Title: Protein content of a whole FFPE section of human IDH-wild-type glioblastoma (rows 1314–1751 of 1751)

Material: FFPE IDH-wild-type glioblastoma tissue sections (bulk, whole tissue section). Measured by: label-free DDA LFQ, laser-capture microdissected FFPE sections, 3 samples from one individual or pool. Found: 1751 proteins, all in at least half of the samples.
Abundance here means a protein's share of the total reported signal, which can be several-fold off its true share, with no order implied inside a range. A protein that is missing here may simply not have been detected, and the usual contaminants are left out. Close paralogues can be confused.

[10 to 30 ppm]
A1BG
AASDHPPT
AASS
ABCE1
ABCF1
ABHD10
ABI1
ACACA
ACIN1
ACO1
ACOT13
ACOT7
ACOT9
ACSL3
ACTR1A
ADD2
ADGRG1
ADSS2
AGL
AKR1C3
ALDH16A1
ALDH1A1
ALDH1L1
AMPD2
ANXA11
AP1B1
APEH
APOA4
APOH
APOO
APP
ATG3
ATP6V0A1
ATP6V0D1
ATP6V1D
ATP6V1F
ATP6V1H
BCKDK
BCL2L13
BID
BIN1
CACYBP
CADM1
CAMK2B
CAMK2G
CAP2
CARHSP1
CD47
CD9
CDK4
CFB
CHDH
CHMP2A
CKAP5
CLASP2
CMAS
CMBL
CNRIP1
COLGALT1
COLGALT2
COPG2
COPS3
COPS8
COPZ1
CORO2B
COX7A2
CPNE2
CPNE4
CRYM
CUL1
CUL4B/CUL4A
CYB5A
CYRIA
DCPS
DDX23
DEK
DHX30
DIABLO
DKC1
DMD
DNAJA1
DNAJB2
DPY19L1/DPY19L2
DRG1
DTD1
DTYMK
DUT
DYNC1LI1
DYNLL2/DYNLL1
EEF1A2
EHD3
EIF3D
EIF3I
EIF3J
EIF3K
EIF3L
EIF4E/EIF4E1B
EIF5B
EPN1
EPS15L1
ESYT2
FABP3
FAM120C
FAM98A
FBLN1
FKBP10
FKBP3
FUBP3
FXYD6
GAK
GALC
GALM
GAMT
GCDH
GCN1
GFM1
GGCT
GGH
GHDC
GLG1
GNL1
GOT1
GPRC5B
GSR
GSTM2
GSTO1
GTF2F1
H6PD
HCFC1
HDAC6
HDGFL3
HIBADH
HIP1
HIP1R
HMGB2
HS1BP3
HSD17B8
HSPA4L
IGHV3-30-5/IGHV3-30/IGHV3-23
IGKV1-33/IGKV1D-33
IMPA1
IPO7
IQGAP2
IST1
ITGB4
ITPR3
JPT2
KBTBD11
KIF1A
KIF2A
LAMA2
LBR
LEMD2
LIMCH1
LIN7C/LIN7B/LIN7A
LMAN2
LSM14A
LSM8
LTF
LYPLA1
LYPLAL1
MAN2B1
MAPK3
MCCC2
MCM4
MCM5
MCM7
MOGS
MPP2
MPST
MRC2
MRPL23
MYG1
MYL9
MYO18A
MYO1C
MYO1F
MYO5A
MYO6
NAPB
NCSTN
NDUFA10
NDUFB10
NDUFB4
NDUFB9
NDUFS2
NDUFV1
NDUFV2
NECAP2
NEFM
NIBAN1
NIF3L1
NLGN3
NOP9
NPLOC4
NPTN
NUDCD2
NUDT3
NUDT4B/NUDT4/NUDT11/…
NUDT5
OPA1
ORM2
OSBP
OXR1
PABPC4
PARP10
PAXX
PBDC1
PCCB
PCDHGC3
PDCD6
PHLDB1
PHYHIPL
PIGK
PITPNA
PITPNB
PLD3
PLP1
PLXNB2
PPID
PPIL3
PPM1F
PPM1G
PPME1
PPP1CA
PRCP
PREP
PRKACA
PRPSAP1
PSIP1
PSMB8
PSMD13
PSMD4
PSMD6
PSMD9
PSME2
PTGFRN
PTGR1
PTPA
PURB
PYM1
QARS1
RAB9A
RANBP3
RBM6
RCC1
RCC2
RHEB
RHOG
RHOT1
RIC8A
RNPEP
RPA3
RPL31
RPL36
RPRD1B
SARM1
SBF1
SCAMP1
SCAMP2
SCIN
SCP2
SEC11A
SELENBP1
SELENOH
SERPING1
SF3A1
SF3A3
SF3B6
SFXN5
SGSH
SLC25A1
SLC25A22/SLC25A18
SMARCC2/SMARCC1
SMC1A
SMS
SNTA1
SNTB1
SNX6
SPAG17
SPR
SPTLC1
SRP9
SRR
STAT3
STAU1
STOML2
STUB1
SUMF2
SWAP70
SYNPO
TAP2
TBC1D9B
TCEA1
TCERG1
TGM2
THBS1
THOP1
TIMM13
TIMM44
TMED10
TMED7
TMEM33
TMOD1
TMOD2
TOM1
TOMM22
TPT1
TRIM2
TRIM47
TUBA4A
TWF2
UBLCP1
UBQLN1/UBQLN4
UBQLN2
UBR4
UFL1
UGDH
UPF1
USO1
VBP1
VPS26A
VTA1
XPNPEP1
XPO7
YES1/SRC/FYN
ZC3H15
ZC3HAV1

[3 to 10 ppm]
ABHD14B
ACAN
AMBP
AP3B1
ARF6
ARHGEF7
ASNS
ATP13A1
BPNT1
CADM2
CAMK2A
CARS1
CAVIN1
CBS
CBX1
CC2D1A
CEP170
CHID1
CNTN1
COMMD3
DDX46
DEFA3/DEFA1
DGLUCY
DST
EDC4
FAM98B
FKBP5
GABARAPL2
GCLC
GPX4
H1-4
HAGH
HNRNPLL
HSD17B4
HSDL1
IBA57
IFIT2
ISOC1
ITGA6
ITGA7
KIF5C/KIF5A
L3HYPDH
LGALS9/LGALS9C/LGALS9B
MATN2
MMUT
MRPL49
MYOF
NCEH1
NUCKS1
NUDC
PAPSS1
PARP9
PIPOX
PLEKHO2
PMPCB
PNPLA6
POLDIP3
PPP1CC
PPP1R9B/PPP1R9A
PRKAG1
PRKRA
RAB39B
RAD21
RAVER1
RBM25
RELCH
REPS1
RFTN2
RRM1
SAMM50
SAP18
SCD5
SCRIB
SDSL
SEC24C
SEPTIN3
SEPTIN4
SERPINF2
SH3GLB2
SLC44A2
SMAP1
SMARCB1
SNCA
SPARCL1
SQOR
TCEAL5/TCEAL3/TCEAL6
TINAGL1
TKFC
TMX4
TNKS1BP1
TNR
TOM1L2
TRIM25
TRIM9
TSEN54
TSNAX
TTYH1
TXNRD1
TXNRD2
UNC45A
USP10
USP11
VSNL1
ZPR1

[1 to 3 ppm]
ATP6V0D2
CA3
INA
LIG3
MX1
RANGAP1